Title: NDRG2 (Protein NDRG2) in Bos taurus

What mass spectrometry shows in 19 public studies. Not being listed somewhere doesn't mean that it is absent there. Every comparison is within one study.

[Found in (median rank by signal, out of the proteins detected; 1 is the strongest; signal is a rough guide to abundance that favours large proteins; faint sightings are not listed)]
- submandibular gland [no. 47 of 3100 (1 study)]
- skeletal muscle [no. 200 of 940 (1 study)]
- cerebral cortex [no. 220 of 1200 (1 study)]
- arcuate nucleus [no. 450 of 4300 (1 study)]
- anterior pituitary [no. 600 of 3800 (1 study)]
- vitreous humor [no. 370 of 1200 (1 study)]
- testis [no. 750 of 4400 (1 study)]
- kidney [no. 930 of 5200 (1 study)]
- longissimus thoracis muscle [no. 340 of 600 (1 study)]
- liver [no. 390 of 720 (1 study)]
- granulosa cells [no. 1200 of 4100 (1 study)]
- cumulus cells [no. 990 of 2100 (1 study)]
- rumen epithelium [no. 1300 of 3000 (1 study)]

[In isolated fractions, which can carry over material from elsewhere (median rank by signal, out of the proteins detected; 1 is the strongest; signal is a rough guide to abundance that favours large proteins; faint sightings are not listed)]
- rod outer segments, membranes [no. 150 of 2900 (1 study)]
- vitreous humor, extracellular vesicles [no. 110 of 970 (1 study)]
- liver, membranes [no. 250 of 1000 (1 study)]
- heart, mitochondria [no. 530 of 3500 (1 study)]
- uterine fluid, extracellular vesicles [no. 580 of 2100 (1 study)]

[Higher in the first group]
- corpus luteum of German Fleckvieh dairy cows; pregnancy month >7 vs month 1-2: 1.7× (n=8)
- small extracellular vesicles isolated by ultracentrifugation from foetal bovine serum; heat inactivation after EV depletion vs no heat inactivation: 2.2× (n=3)